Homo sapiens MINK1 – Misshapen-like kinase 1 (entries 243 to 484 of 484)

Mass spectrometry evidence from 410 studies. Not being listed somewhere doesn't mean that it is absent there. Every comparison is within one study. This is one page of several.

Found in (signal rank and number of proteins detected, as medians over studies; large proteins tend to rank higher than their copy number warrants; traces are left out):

hippocampal graft (Homo sapiens with Mus musculus) — rank 5000 of 7600 (1 study)
iPSC-derived neurons — rank 4900 of 7400 (2 studies, 4400 to 5500)
NCI-H1975 cells — rank 5100 of 7900 (1 study)
cancer cell lines — rank 4900 of 7300 (1 study)
osteosarcoma cells — rank 4900 of 7100 (1 study)
iPSC-derived cardiomyocytes — rank 6200 of 11000 (1 study)
Merkel cell carcinoma xenograft tumor (Homo sapiens with Mus musculus) — rank 6100 of 11000 (1 study)
trophectoderm-like cells — rank 5500 of 8600 (1 study)
embryoid bodies — rank 5100 of 7200 (1 study)
PSN1 cells — rank 5600 of 8900 (1 study)
COR-L24 cells — rank 5500 of 8500 (1 study)
HT-1080 cells — rank 5400 of 8200 (1 study)
melanoma cells — rank 5200 of 7400 (1 study)
Jurkat cells — rank 5300 of 7700 (3 studies, 5100 to 6400)
Huh7 cells (Homo sapiens with Severe acute respiratory syndrome coronavirus 2) — rank 5200 of 7600 (1 study)
SW1463 cells — rank 5600 of 8600 (1 study)
medulloblastoma — rank 5600 of 8200 (1 study)
TT cells — rank 5600 of 8100 (1 study)
DLD-1 cells — rank 5900 of 8900 (3 studies, 2300 to 6100)
medulloblastoma tumor — rank 5600 of 8300 (1 study)
OPM-2 cells — rank 5600 of 8100 (1 study)
cultured cancer cells — rank 5800 of 8300 (1 study)
lentoid bodies — rank 6000 of 8700 (1 study)
T-REx-293 cells — rank 6200 of 8900 (1 study)

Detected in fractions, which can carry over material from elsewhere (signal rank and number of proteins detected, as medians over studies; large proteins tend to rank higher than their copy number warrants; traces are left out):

COLO 205 cells, extracellular vesicles — rank 200 of 2100 (1 study)
angular gyrus, sarkosyl-insoluble fraction — rank 430 of 7500 (1 study)
regulatory T cells, extracellular vesicles — rank 180 of 840 (1 study)
cerebral cortex, synaptoneurosomes — rank 490 of 5400 (1 study)
brain, sarkosyl-insoluble fraction — rank 350 of 2500 (1 study)
hippocampus, extracellular vesicles — rank 230 of 870 (1 study)
cerebral cortex, sarkosyl-insoluble fraction — rank 340 of 1800 (1 study)
HEK293T cells, extracellular vesicles — rank 570 of 4200 (1 study)
MDA-MB-231 cells, extracellular vesicles — rank 440 of 1900 (1 study)
OMM2.5 cells, extracellular vesicles — rank 420 of 1600 (1 study)
brain microvascular endothelial cells, extracellular vesicles — rank 410 of 1500 (1 study)
HCT116 cells, extracellular vesicles — rank 460 of 1800 (1 study)
Caco-2 cells, extracellular vesicles — rank 460 of 1700 (1 study)
SW480 cells, extracellular vesicles — rank 510 of 2000 (1 study)
HT-29 cells, extracellular vesicles — rank 590 of 2300 (1 study)
amniotic fluid, extracellular vesicles — rank 760 of 3400 (1 study)
hippocampus, lysis buffer extract — rank 870 of 4300 (1 study)
Jurkat cells, extracellular vesicles — rank 970 of 3600 (1 study)
angular gyrus, Sarkosyl-soluble fraction — rank 1000 of 4000 (1 study)
hippocampus, RIPA buffer extract — rank 1100 of 4200 (1 study)
LAPC-4 cells, extracellular vesicles — rank 1600 of 5600 (1 study)
fibroblasts, organelles (Homo sapiens with Murine respirovirus) — rank 1700 of 6700 (1 study)
fibroblasts, organelles — rank 1800 of 6700 (1 study)
cerebral cortex, microvessels — rank 1800 of 6100 (1 study)

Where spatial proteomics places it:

cytosol — NCI-H2009 cells, NCI-H727 cells
plasma membrane (UniProt gives cytoplasm and postsynaptic density) — THP-1 cells

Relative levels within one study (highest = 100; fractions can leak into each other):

thyroid cancer cells 100, pleura cancer cell lines 94, central nervous system cancer cell lines 77, stomach cancer cell lines 75, down to autonomic ganglia cancer cell lines 43
HCC1569 cells 100, HCC70 cells 88, SK-BR-3 cells 86, BT-549 cells 85, down to LCC2 cells 47
BT-20 cells 100, HCC1419 cells 73, SUM149PT cells 66, HCC1143 cells 54, down to T47D cells 39
SUM185PE cells 100, HCC1937 cells 81, BT-549 cells 80, MDA-MB-231 cells 78, down to MDA-MB-453 cells 46
COG-LL-356h cells 100, CCRF-SB cells 83, TALL-104 cells 76, MN-60 cells 72, down to KARPAS-45 cells 36
HCT116 cells 100, RPE1 cells 96, HEK293T cells 68, U2OS cells 54
fractions of DiFi cells: extracellular vesicles 100, non-vesicular fraction 15, heavy extracellular vesicles 9
fractions of MDA-MB-231 cells: small extracellular vesicles 100, motile vesicles 35, large extracellular vesicles 32, blebbisomes 19

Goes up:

6 Gy irradiation (48 h) vs untreated, in PBRM1 knockout cells, in human 1BR3-hTERT immortalized fibroblasts: 1.5x (n=2)
term vs second trimester gestation, in extracellular vesicles isolated from human amniotic fluid: 2x (n=6)
YRDC knockdown vs control knockdown, both in high threonine medium, in human GSC456 glioblastoma stem cells: 1.3x (n=4)
replicative senescent vs proliferative, in NP-40-soluble fraction of human IMR90 lung fibroblasts: 1.6x (n=4)
replicative senescent vs proliferative, in total lysate of human IMR90 lung fibroblasts: 1.6x (n=4)
Ngn2-induced neurons (18 days) vs hiPSCs, in human hiPSC-derived Ngn2-induced neurons vs human hiPSCs: 2.4x (n=2)
9 days of differentiation vs undifferentiated iPSCs, in human iPSC-derived NGN2-induced glial-free excitatory neurons (igNeurons) differentiated from iPSCs: 2.4x (n=3)
day 40 neurons vs undifferentiated iPSCs, in human iPSC-derived NGN2-induced glial-free excitatory neurons (igNeurons) differentiated from iPSCs: 2.1x (n=3)
day 7 of neuronal induction vs undifferentiated iPSCs, in human iPSC-derived cells carrying doxycycline-inducible NGN2, cultured feeder-free: 2.1x (n=3)
day 14 of neuronal induction vs undifferentiated iPSCs, in human iPSC-derived cells carrying doxycycline-inducible NGN2, cultured feeder-free: 1.9x (n=3)
day 17 of differentiation vs day 0, in human induced pluripotent stem cells differentiated into keratinocytes in culture: 2.1x (n=5)
FGF2 (24 h) vs control, in human MCF-7 breast cancer cells: 1.5x (n=3)
FGF4 (24 h) vs control, in human MCF-7 breast cancer cells: 2.4x (n=3)
palbociclib (7 days) vs DMSO, in serum-containing medium, in human MDA-MB-231 breast cancer cells: 1.6x (n=2)
palbociclib (7 days) vs DMSO, serum-free medium for the last 24 h, in human MDA-MB-231 breast cancer cells: 1.4x (n=3)
M1 polarization (LPS + IFN-gamma) vs M2 polarization (IL-4 + IL-13), in in vitro polarized macrophages derived from blood monocytes of healthy donors: 1.7x (n=3)
CAF-induced MDSC vs immature dendritic cells, in monocyte-derived myeloid cells from healthy human blood donors: 1.8x (n=3)
EZH2 inhibitor vs DMSO, in human OCI-Ly18 diffuse large B cell lymphoma cells: 1.5x (n=4)
DOT1L inhibitor plus EZH2 inhibitor vs DMSO, in human OCI-Ly18 diffuse large B cell lymphoma cells: 1.5x (n=4)
day 59 duct-like organoids vs day 13 pancreatic progenitors, in pancreatic cells differentiated in vitro from human embryonic stem cell line HUES8: 1.4x (n=3)
48 h after enzymatic dissociation vs undissociated monolayer, in human induced pluripotent stem cell-derived retinal pigment epithelium monolayers: 1.4x (n=3)
differentiated vs undifferentiated, wild type, in human SH-SY5Y neuroblastoma cells: 8.7x (n=3)
day 90 vs day 60, in intact dorsal forebrain-enriched telencephalic organoids grown from human H9 embryonic stem cells: 1.4x (n=3)
reconditioning with whole blood vs decellularized, in tissue-engineered human veins: 2x (n=15)
aging vs control, in human WI-38 fibroblast cells: 1.7x

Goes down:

CR-1-31-B (10 nM, 36 h) vs DMSO, in human A375 melanoma cells: 1.8x (n=4)
CR-1-31-B (10 nM, 36 h) vs DMSO, in BRAF-inhibitor-resistant human A375R melanoma cells selected with PLX4032: 1.5x (n=4)
EBV infection (7 days) vs uninfected, in primary B cells isolated from human peripheral blood and cultured: 1.3x (n=3)
EBV infection (14 days) vs uninfected, in primary B cells isolated from human peripheral blood and cultured: 1.6x (n=3)
development group (neonates and infants) vs children and adults, in brain microvessels isolated from post-mortem human cortex: 2.1x (n=10)
COX6B1 knockout vs wild type, in human HEK293 cells: 1.5x (n=3)
hypoxia (1% O2, 1 week) vs normoxia (21% O2), in human HEK293 wild-type cells: 1.9x (n=3)
chronic heat stress 39 °C for 1 day vs 37 °C, wild type, in human HEK293T cells: 1.6x (n=3)
MG132 vs DMSO in cysteine-free medium, in human HEK293T cells: 1.9x (n=4)
DMAG-17 (3 days) vs untreated, in proliferative early-passage human IMR90 lung fibroblasts: 3.4x (n=3)
iPSC 201B7 vs parental dermal fibroblasts, in human induced pluripotent stem cells 201B7 vs human dermal fibroblasts HDF1388 in culture: 3.2x (n=3)
JC polyomavirus infection (day 14) vs mock infection, in small extracellular vesicles from the supernatant of human iPSC-derived astrocytes: 1.7x (n=4)
JC polyomavirus infection (day 21) vs mock infection, in small extracellular vesicles from the supernatant of human iPSC-derived astrocytes: 1.9x (n=4)
JC polyomavirus infection (day 28) vs mock infection, in small extracellular vesicles from the supernatant of human iPSC-derived astrocytes: 2.3x (n=4)
day 7 of differentiation vs day 0 iPSCs, in human Ff-I01 iPSCs differentiated into hepatocyte-like cells in 2D culture: 1.4x (n=3)
imatinib-resistant ImR vs parental K562, both drug-free, in human K562 chronic myeloid leukemia cells and their imatinib-resistant derivative ImR: 1.9x (n=4)
differentiation day 3 (72 h) vs proliferating myoblasts (day -1), in immortalized human KM155C25 skeletal muscle satellite cells: 1.5x (n=3)
differentiation day 4 (96 h) vs proliferating myoblasts (day -1), in immortalized human KM155C25 skeletal muscle satellite cells: 1.5x (n=3)
compound T (48 h) vs DMSO, in human LNCaP cells: 1.5x (n=3)
co-culture with neural progenitor cells vs spheroids alone, in human MCF-7 breast cancer cells FACS-sorted from 3D spheroids: 1.8x (n=4)
long-term estrogen-deprived (LTED) cells in their own estrogen-free medium vs parental cells in normal medium, in human MCF7 breast cancer cells: 2.1x (n=3)
long-term estrogen deprivation vs parental regular medium, in human MCF7 breast cancer cells: 2.5x (n=3)
100 nM crenolanib vs DMSO control, in extracellular vesicles secreted by human MOLM-14 acute myeloid leukemia cells: 2.2x (n=3)
10 nM crenolanib plus 50 nM HPI-1 vs DMSO control, in extracellular vesicles secreted by human MOLM-14 acute myeloid leukemia cells: 1.7x (n=3)
5 uM brequinar (7 days) vs DMSO, in human PaTu-8902 pancreatic cancer cells: 1.4x (n=3)
diclofenac (6 h) vs untreated, in primary human hepatocytes in culture: 2.2x (n=3)
10 µM TBBPA vs DMSO (8 days), in in vitro differentiated human SGBS adipocytes: 1.8x (n=4)
10-fold excess cysteine vs complete medium (24 h), in human SKBR3 cells: 1.6x (n=3)
Semliki Forest virus infection vs mock, in human THP-1 cells: 2.4x (n=4)
1 nM R1881 for 28 h vs DMSO, in human VCaP prostate cancer cells after 2 days in hormone-deprived medium: 1.7x (n=3)

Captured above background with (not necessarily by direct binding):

CAR-BirA BioID vs control construct, in streptavidin pull-downs from human 16HBE bronchial epithelial cells: quantified only in CAR-BirA (n=4)
wild-type KRAS PhastID pull-down vs no-bait control, in PhastID proximity-labeling streptavidin pull-downs from human A549 cells: 100x (n=3)
KRAS G12C PhastID pull-down vs no-bait control, in PhastID proximity-labeling streptavidin pull-downs from human A549 cells: 88x (n=3)
KRAS G12D PhastID pull-down vs no-bait control, in PhastID proximity-labeling streptavidin pull-downs from human A549 cells: 46x (n=3)
KRAS G12V PhastID pull-down vs no-bait control, in PhastID proximity-labeling streptavidin pull-downs from human A549 cells: 23x (n=3)
CD9-TurboID vs cytosolic TurboID, 30 min biotin, in streptavidin pull-downs of biotinylated proteins from CD9-knockout human A549 lung epithelial cells: 9.9x (n=3)
CD9-TurboID vs cytosolic TurboID, 60 min biotin, in streptavidin pull-downs of biotinylated proteins from CD9-knockout human A549 lung epithelial cells: 13x (n=3)
CD9-TurboID vs cytosolic TurboID, 240 min biotin, in streptavidin pull-downs of biotinylated proteins from CD9-knockout human A549 lung epithelial cells: 21x (n=3)
FLAG-TurboID-UPF1 vs FLAG-TurboID alone, in wild-type cells, in streptavidin pull-downs of biotinylated proteins from human Flp-In T-REx 293 cells expressing FLAG-TurboID constructs: quantified only in UPF1 WT (n=3)
FLAG-TurboID-UPF1 vs FLAG-TurboID alone, in SMG7 knockout cells with SMG5 knockdown, in streptavidin pull-downs of biotinylated proteins from human Flp-In T-REx 293 cells expressing FLAG-TurboID constructs: quantified only in UPF1 KO+SMG5 KD (n=3)
TurboID-PARP7 pull-down vs parental cells without TurboID, in streptavidin pull-downs of biotinylated proteins from human HAP1 cells: quantified only in TurboID-PARP7 (n=3)
EPHB6-BirA*-FLAG pull-down vs YFP-BirA*-FLAG control, in streptavidin pull-downs from human Flp-In T-REx HEK293 cells expressing BirA* fusion proteins, treated with tetracycline and biotin: 19x (n=3)
TurboID-CFTR WT pull-down vs non-transfected cells, in streptavidin pull-downs of biotinylated proteins from human HEK293 cells: quantified only in TurboID-CFTR WT (n=4)
LYN-miniTurbo pull-down vs GFP-miniTurbo, both DMSO, in streptavidin pull-downs of miniTurbo proximity labelling in human Flp-In T-REx 293 cells: 6.5x (n=3)
TurboID-TMEM192 vs cytosolic TurboID-NES, both after starvation and replenishment, in streptavidin pull-downs of biotinylated proteins from human Flp-In T-REx 293 cells expressing TurboID fusions: 4.8x (n=3)
miniTurbo-CSNK1G1 (30 min biotin) vs miniTurbo-V5 alone (60 min biotin), in streptavidin pull-downs from human HEK293T cells: quantified only in CK1γ1 bait (n=3)
miniTurbo-CSNK1G2 (30 min biotin) vs miniTurbo-V5 alone (60 min biotin), in streptavidin pull-downs from human HEK293T cells: quantified only in CK1γ2 bait (n=3)
miniTurbo-CSNK1G3 (30 min biotin) vs miniTurbo-V5 alone (60 min biotin), in streptavidin pull-downs from human HEK293T cells: quantified only in CK1γ3 bait (n=3)
wild-type ZFP36L1-APEX2 pull-down vs GFP-APEX2 control, in streptavidin pull-downs of APEX2-labelled proteins from human HEK293T cells expressing APEX2 fusion constructs: 3.2x (n=3)
EPHA2-BirA*-FLAG BioID vs YFP-BirA*-FLAG control, in streptavidin pull-downs from human HEK293 T-REx cells expressing BirA*-FLAG fusions, induced with tetracycline and treated with biotin: quantified only in EPHA2 BioID (n=3)
PRICKLE2 miniTurboID vs miniTurboID alone, in streptavidin pull-downs of biotinylated proteins from human HEK293 T-REx cells expressing miniTurboID-V5: 11x (n=5)
Kv1.3-TurboID fusion pull-down vs non-TurboID control pull-down, in streptavidin pull-downs of biotinylated proteins from human Jurkat T cells: quantified only in Kv1.3-TurboID (n=3)
GFP-PRICKLE1 pull-down vs GFP alone, in anti-GFP pull-downs from human MDA-MB-231 breast cancer cells stably expressing GFP or GFP-PRICKLE1: 22x (n=2)
TYK2-TurboID vs TurboID-GFP-NES, both with IFN-α2 for 20 min, in streptavidin pull-downs of biotinylated proteins from human MRC-5/hTERT lung fibroblasts expressing TurboID fusions: 2.3x (n=3)
TYK2-TurboID vs TurboID-GFP-NES, both with IFN-α2 for 120 min, in streptavidin pull-downs of biotinylated proteins from human MRC-5/hTERT lung fibroblasts expressing TurboID fusions: 2.3x (n=3)
TurboID-TRIM52 pull-down vs TurboID-EGFP pull-down, both untreated, in streptavidin pull-downs of biotinylated proteins from human RKO cells expressing TurboID-TRIM52 vs streptavidin pull-downs of biotinylated proteins from human RKO cells expressing TurboID-EGFP: 2.1x (n=3)
TurboID-CSN5 with biotin vs without biotin, in streptavidin pull-downs from human RPMI8226 cells expressing TurboID-CSN5: 2.9x (n=3)
MX2-TurboID fusion vs TurboID released from MX2 (T2A control), no interferon, in streptavidin pull-downs of biotinylated proteins from human U87-MG cells expressing doxycycline-induced MX2 constructs with TurboID: 2x (n=4)
MX2-TurboID fusion vs TurboID released from MX2 (T2A control), both infected with HSV-1, in streptavidin pull-downs of biotinylated proteins from human U87-MG cells expressing doxycycline-induced MX2 constructs with TurboID: 2.3x (n=4)

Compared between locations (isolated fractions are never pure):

late vs early endosomes, infected without amphotericin B, in Homo sapiens A549 cells: 1.8x lower (n=3)
nucleus vs cytosol, resting cells, in Homo sapiens CD4+ T cells: 1.9x lower (n=3)
membrane/organelle fraction vs cytosol, resting cells, in Homo sapiens CD4+ T cells: 1.7x lower (n=3)
exomeres vs extracellular vesicle pellet, 2D culture, in conditioned medium of human DiFi colorectal cancer cells: quantified only in EV pellet 2D (n=3)
supermeres vs extracellular vesicle pellet, 2D culture, in conditioned medium of human DiFi colorectal cancer cells: quantified only in EV pellet 2D (n=3)
heavy EVs vs small EVs, in conditioned medium of human DiFi colorectal cancer cells grown in a 3D hollow-fiber bioreactor: 4.6x lower (n=4)
non-vesicular fraction vs small EVs, in conditioned medium of human DiFi colorectal cancer cells grown in a 3D hollow-fiber bioreactor: 5.9x lower (n=4)
hepatic stellate cells vs hepatocytes, in Homo sapiens: 9.8x higher (n=3)
HUVECs vs iPSCs, in Homo sapiens: 2.1x higher (n=3)
30,000 g pellet vs 10,000 g pellet, in extracellular vesicles from conditioned medium of human Jurkat cells: 2x higher (n=3)
100,000 g pellet vs 10,000 g pellet, in extracellular vesicles from conditioned medium of human Jurkat cells: 5x higher (n=3)
MoVes vs small EVs, in extracellular vesicles from human MDA-MB-231 breast cancer cells: 2.7x lower (n=3)
nucleus vs cytosol, in human neural stem cells: 1.6x higher (n=4)
RKO cells vs iPSCs, in Homo sapiens: 1.4x higher (n=3)
small extracellular vesicles vs cell lysate, in human SW480 colorectal cancer cells: quantified only in SW480 sEV (n=3)
large extracellular vesicles vs cell lysate, in human SW480 colorectal cancer cells: quantified only in SW480 lEV (n=3)
small extracellular vesicles vs cell lysate, in human SW620 colorectal cancer cells: quantified only in SW620 sEV (n=3)
large extracellular vesicles vs cell lysate, in human SW620 colorectal cancer cells: quantified only in SW620 lEV (n=3)
extracellular vesicles vs whole cell lysate, in Homo sapiens trophectoderm stem cells: 5.4x higher (n=6)

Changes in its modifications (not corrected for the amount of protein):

S535 phosphorylation (Q8N4C8): Prostetin (250 nM, 1 h) vs DMSO, both stimulated with bFGF, in human D425 medulloblastoma cells: 1.3x higher (n=3)
S535 phosphorylation (Q8N4C8): 4 days vs 0 min of differentiation, in human pluripotent stem cells differentiating into cerebral organoids: 2.2x lower (n=4)
S535 phosphorylation (Q8N4C8): 8 days vs 0 min of differentiation, in human pluripotent stem cells differentiating into cerebral organoids: 1.9x lower (n=4)
S563 phosphorylation (Q8N4C8): 10% serum (10 min) vs untreated, in human DLD-1 cells: 3.2x lower (n=4)
S599 phosphorylation (Q8N4C8): USP7 inhibitor (4 h) vs untreated, in human retinal pigment epithelial cells: 1.7x higher (n=2)
S599 phosphorylation (Q8N4C8): okadaic acid vs untreated, in human retinal pigment epithelial cells: 1.7x higher (n=3)
S601 phosphorylation (Q8N4C8): SARS-CoV-2 infection (24 h) vs mock, in human A549-ACE2 cells: 1.6x higher (n=3)
S601 phosphorylation (Q8N4C8): 30 min anti-IgM stimulation vs unstimulated, both with DMSO solvent, in human BL-2 Burkitt lymphoma cells: 1.8x higher (n=2)
S601 phosphorylation (Q8N4C8): 10% serum (10 min) vs untreated, in human DLD-1 cells: 1.8x lower (n=4)
S601 phosphorylation (Q8N4C8): monkeypox virus infection (24 h) vs mock, in human foreskin fibroblast HFF-1 cells: 1.7x lower (n=5)
S601 phosphorylation (Q8N4C8): cisplatin for 24 h vs untreated, V5-CT45 cells, in human OVCAR5 ovarian cancer cells: 1.9x lower (n=4)
S601 phosphorylation (Q8N4C8): vvDD-IL2 vaccinia virus infection vs mock, in human PANC-1 pancreatic carcinoma cells: 1.4x lower (n=4)
S641 phosphorylation (Q8N4C8): okadaic acid vs untreated, in human retinal pigment epithelial cells: 1.3x lower (n=3)
S641 phosphorylation (Q8N4C8): DYRK1B-SFB overexpression (doxycycline, 36 h) vs DYRK1B control line, in human RPE1 epithelial cells: 1.5x higher (n=2)
S674 phosphorylation (Q8N4C8): hypoxia and glucose deprivation vs normoxia and glucose-replete, in human 5637 bladder cancer cells: 2.5x higher (n=3)
S674 phosphorylation (Q8N4C8): 30 min anti-IgM stimulation vs unstimulated, both with DMSO solvent, in human BL-2 Burkitt lymphoma cells: 1.8x higher (n=2)
S674 phosphorylation (Q8N4C8): 10% serum (10 min) vs untreated, in human HaCaT cells: 1.6x higher (n=4)
S674 phosphorylation (Q8N4C8): cardiac progenitor cell EVs (30 min) vs PBS, in human HMEC-1 microvascular endothelial cells: 2x lower (n=3)
S674 phosphorylation (Q8N4C8): 2 µM rosiglitazone vs solvent control, in differentiated human SGBS adipocytes at day 12: 2.2x lower (n=4)
S674 phosphorylation (Q8N4C8): differentiated adipocytes (solvent) vs preadipocytes, in differentiated human SGBS adipocytes at day 12 vs human SGBS preadipocytes: 2.5x higher (n=4)
S699 phosphorylation (Q8N4C8): 30 min anti-IgM stimulation vs unstimulated, both with DMSO solvent, in human BL-2 Burkitt lymphoma cells: 1.5x higher (n=2)
S699 phosphorylation (Q8N4C8): 10% serum (10 min) vs untreated, in human cardiac myocytes (HCM) in culture: 1.9x higher (n=4)
S701 phosphorylation (Q8N4C8): glucagon vs vehicle, in human hepatocellular carcinoma cells, phosphopeptide-enriched: 7.2x higher (n=4)
S701 phosphorylation (Q8N4C8): DYRK1A(WT)-SFB overexpression vs parental, in human RPE-1 retinal pigment epithelial cells: 1.3x lower (n=4)
S701 phosphorylation (Q8N4C8): kinase-dead DYRK1A(K188R)-SFB vs wild-type DYRK1A-SFB overexpression, in human RPE-1 retinal pigment epithelial cells: 1.3x higher (n=4)
S701 phosphorylation (Q8N4C8): 2 µM rosiglitazone vs solvent control, in differentiated human SGBS adipocytes at day 12: 29x higher (n=4)
S701 phosphorylation (Q8N4C8): SCF (8 min) vs untreated, in human skin-derived mast cells cultured from skin: 3x higher (n=3)
S732 phosphorylation (Q8N4C8): CRP-XL (10 µg/ml, 5 min) vs resting, in washed blood platelets from healthy adult volunteers: 2.1x lower (n=5)
S732 phosphorylation (Q8N4C8): 2 µM rosiglitazone vs solvent control, in differentiated human SGBS adipocytes at day 12: 1.8x lower (n=4)
S733 phosphorylation (Q8N4C8): 10% serum (10 min) vs untreated, in human cardiac myocytes (HCM) in culture: 66x lower (n=4)
S733 phosphorylation (Q8N4C8): 10% serum (10 min) vs untreated, in human ML-1 cells: 3.9x lower (n=4)
S733 phosphorylation (Q8N4C8): 4 days vs 0 min of differentiation, in human pluripotent stem cells differentiating into cerebral organoids: 1.5x lower (n=4)
S733 phosphorylation (Q8N4C8): 8 days vs 0 min of differentiation, in human pluripotent stem cells differentiating into cerebral organoids: 1.4x lower (n=4)
S749 phosphorylation (Q8N4C8): 10% serum (10 min) vs untreated, in human BT-474 cells: 12x lower (n=4)
S749 phosphorylation (Q8N4C8): 10% serum (10 min) vs untreated, in human cardiac myocytes (HCM) in culture: 1.9x lower (n=4)
S749 phosphorylation (Q8N4C8): 10% serum (10 min) vs untreated, in human ML-1 cells: 1.6x lower (n=4)
S749 phosphorylation (Q8N4C8): cisplatin for 24 h vs untreated, V5 control cells, in human OVCAR5 ovarian cancer cells: 2.4x higher (n=4)
S749 phosphorylation (Q8N4C8): cisplatin for 24 h vs untreated, V5-CT45 cells, in human OVCAR5 ovarian cancer cells: 3.1x higher (n=4)
S754 phosphorylation (Q8N4C8): CT45 siRNA vs control siRNA, untreated, in human 59M ovarian cancer cells: 1.7x higher (n=4)
S754 phosphorylation (Q8N4C8): 10% serum (10 min) vs untreated, in human DLD-1 cells: 2.7x lower (n=4)
S754 phosphorylation (Q8N4C8): insulin (10 nM, 15 min) vs unstimulated, in human SH-SY5Y neuroblastoma cells, serum-starved for 4 h: 1.9x lower (n=5)
S754 phosphorylation (Q8N4C8): 1Ins analog (10 nM, 15 min) vs unstimulated, in human SH-SY5Y neuroblastoma cells, serum-starved for 4 h: 2.1x lower (n=6)
S763 phosphorylation (Q8N4C8): Salmonella infection (30 min) vs uninfected, in human HCT116 cells: 1.6x lower (n=3)
S763 phosphorylation (Q8N4C8): long-term estrogen-deprived (LTED) vs parental, both serum-starved and unstimulated, in human MCF7 breast cancer cells: 2.7x lower (n=3)
S763 phosphorylation (Q8N4C8): kinase-dead DYRK1A(K188R)-SFB vs wild-type DYRK1A-SFB overexpression, in human RPE-1 retinal pigment epithelial cells: 1.4x lower (n=4)
S763 phosphorylation (Q8N4C8): SCF (8 min) vs untreated, in human skin-derived mast cells cultured from skin: 2.4x lower (n=3)
S763 phosphorylation (Q8N4C8): SCF (30 min) vs untreated, in human skin-derived mast cells cultured from skin: 2.4x lower (n=3)
S763 phosphorylation (Q8N4C8): SCF (8 min) vs untreated, in human skin-derived mast cells cultured from foreskin tissue: 2.4x lower (n=3)
S763 phosphorylation (Q8N4C8): SCF (30 min) vs untreated, in human skin-derived mast cells cultured from foreskin tissue: 2.4x lower (n=3)
S777 phosphorylation (Q8N4C8): CRP-XL (10 µg/ml, 5 min) vs resting, in washed blood platelets from healthy adult volunteers: 1.5x lower (n=5)
S777 phosphorylation (Q8N4C8): Salmonella infection (30 min) vs uninfected, in human HCT116 cells: 2x lower (n=3)
S778 phosphorylation (Q8N4C8): MRTX1257 (24 h) vs DMSO, in human NCI-H358 lung cancer cells: 1.3x higher (n=4)
S778 phosphorylation (Q8N4C8): 10% serum (10 min) vs untreated, in human HaCaT cells: 1.6x lower (n=4)
S778 phosphorylation (Q8N4C8): Salmonella infection (30 min) vs uninfected, in human HCT116 cells: 2.6x lower (n=3)
S778 phosphorylation (Q8N4C8): Salmonella infection for 2 h vs 30 min, in human HCT116 cells: 1.8x higher (n=3)
S778 phosphorylation (Q8N4C8): monkeypox virus infection (12 h) vs mock, in human foreskin fibroblast HFF-1 cells: 1.7x lower (n=5)
S778 phosphorylation (Q8N4C8): DYRK1B-SFB overexpression (doxycycline, 36 h) vs DYRK1B control line, in human RPE1 epithelial cells: 1.4x higher (n=2)
S778 phosphorylation (Q8N4C8): SCF (30 min) vs untreated, in human skin-derived mast cells cultured from skin: 4.6x lower (n=3)
S778 phosphorylation (Q8N4C8): SCF (30 min) vs untreated, in human skin-derived mast cells cultured from foreskin tissue: 4.6x lower (n=3)
S782 phosphorylation (Q8N4C8): 30 min anti-IgM stimulation vs unstimulated, both with DMSO solvent, in human BL-2 Burkitt lymphoma cells: 2x higher (n=2)
S782 phosphorylation (Q8N4C8): Salmonella infection (30 min) vs uninfected, in human HCT116 cells: 2.1x lower (n=3)
S782 phosphorylation (Q8N4C8): differentiated adipocytes (solvent) vs preadipocytes, in differentiated human SGBS adipocytes at day 12 vs human SGBS preadipocytes: 1.9x higher (n=4)
S916 phosphorylation (Q8N4C8): 10% serum (10 min) vs untreated, in human DLD-1 cells: 13x higher (n=4)
S930 phosphorylation (Q8N4C8): DYRK1B-SFB overexpression (doxycycline, 36 h) vs DYRK1B control line, in human RPE1 epithelial cells: 1.5x lower (n=2)
S993 phosphorylation (Q8N4C8): 30 min anti-IgM stimulation vs unstimulated, both with DMSO solvent, in human BL-2 Burkitt lymphoma cells: 1.7x higher (n=2)
S993 phosphorylation (Q8N4C8): CRP-XL (10 µg/ml, 5 min) vs resting, in washed blood platelets from healthy adult volunteers: 2.8x higher (n=5)
S993 phosphorylation (Q8N4C8): glucagon vs vehicle, in human hepatocellular carcinoma cells, phosphopeptide-enriched: 15x higher (n=4)
S993 phosphorylation (Q8N4C8): 2 µM rosiglitazone vs solvent control, in differentiated human SGBS adipocytes at day 12: quantified only in rosiglitazone (n=4)
S993 phosphorylation (Q8N4C8): differentiated adipocytes (solvent) vs preadipocytes, in differentiated human SGBS adipocytes at day 12 vs human SGBS preadipocytes: quantified only in preadipocytes (n=4)
T1323 phosphorylation (Q8N4C8): 10% serum (10 min) vs untreated, in human DLD-1 cells: 2.9x lower (n=4)
T565 phosphorylation (Q8N4C8): 10% serum (10 min) vs untreated, in human cardiac myocytes (HCM) in culture: 3.2x lower (n=4)
T565 phosphorylation (Q8N4C8): 10% serum (10 min) vs untreated, in human HaCaT cells: 2.3x lower (n=4)
T565 phosphorylation (Q8N4C8): SCF (30 min) vs untreated, in human skin-derived mast cells cultured from skin: 5.9x lower (n=3)
T565 phosphorylation (Q8N4C8): SCF (30 min) vs untreated, in human skin-derived mast cells cultured from foreskin tissue: 5.9x lower (n=3)
T809 phosphorylation (Q8N4C8): 10% serum (10 min) vs untreated, in human BT-474 cells: 2.4x lower (n=4)
T809 phosphorylation (Q8N4C8): 10% serum (10 min) vs untreated, in human DLD-1 cells: 3.8x lower (n=4)
T809 phosphorylation (Q8N4C8): 10% serum (10 min) vs untreated, in human MIA PaCa-2 cells: 4.4x lower (n=4)
T809 phosphorylation (Q8N4C8): 10% serum (10 min) vs untreated, in human ML-1 cells: 3.4x lower (n=4)
Y706 phosphotyrosine (Q8N4C8): CRP-XL (10 µg/ml, 5 min) vs resting, in washed blood platelets from healthy adult volunteers: 2.3x higher (n=5)
Y706 phosphotyrosine (Q8N4C8): BTK L528W vs wild-type BTK, both DMSO-treated, in human TMD8 lymphoma cells expressing BTK: 1.3x higher (n=2)
Y706 phosphotyrosine (Q8N4C8): pirtobrutinib vs DMSO in BTK L528W cells, in human TMD8 lymphoma cells expressing BTK: 2.5x lower (n=3)